Bos taurus EIF4A2, Eukaryotic initiation factor 4A-II

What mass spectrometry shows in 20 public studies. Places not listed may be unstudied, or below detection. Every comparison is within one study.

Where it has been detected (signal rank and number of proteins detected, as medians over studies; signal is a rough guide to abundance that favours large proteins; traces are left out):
  anterior pituitary | #110 of 3800 (1 study)
  granulosa cells | #170 of 4100 (1 study)
  submandibular gland | #150 of 3100 (1 study)
  rumen epithelium | #200 of 3000 (1 study)
  arcuate nucleus | #250 of 4300 (1 study)
  cumulus cells | #320 of 2100 (1 study)
  skeletal muscle | #240 of 940 (1 study)
  longissimus thoracis muscle | #220 of 600 (1 study)
  vitreous humor | #310 of 1200 (1 study)
  kidney | #760 of 5200 (1 study)
  cerebral cortex | #430 of 1200 (1 study)
  myoblasts | #890 of 4800 (1 study)
  testis | #890 of 4400 (1 study)
  blood serum | #270 of 400 (1 study)
  oocytes | #430 of 840 (1 study)
  corpus luteum | #640 of 1700 (1 study)
  milk somatic cells | #890 of 1500 (1 study)

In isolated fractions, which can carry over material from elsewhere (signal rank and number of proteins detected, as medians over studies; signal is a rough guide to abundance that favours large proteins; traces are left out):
  vitreous humor, extracellular vesicles | #38 of 970 (1 study)
  lens cortex, insoluble fraction | #97 of 1200 (1 study)
  lens cortex, soluble fraction | #100 of 710 (1 study)

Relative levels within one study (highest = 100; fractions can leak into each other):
  ovarian cortex decellularized extracellular matrix 100, ovarian medulla decellularized extracellular matrix 99, oviduct decellularized extracellular matrix 98, endometrium decellularized extracellular matrix 42

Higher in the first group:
  primary bovine myoblast lines derived from skeletal muscle and expanded in culture; conventional differentiation medium vs undifferentiated myoblasts in myoblast medium: 1.8× (n=2)

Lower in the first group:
  culture medium of knee articular cartilage explants from 1-2-week-old calves; injury plus cytokines vs untreated: 2.6× (n=3)

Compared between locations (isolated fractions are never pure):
  Bos taurus decellularized extracellular matrix; endometrium vs oviduct: 2.2× lower (n=10)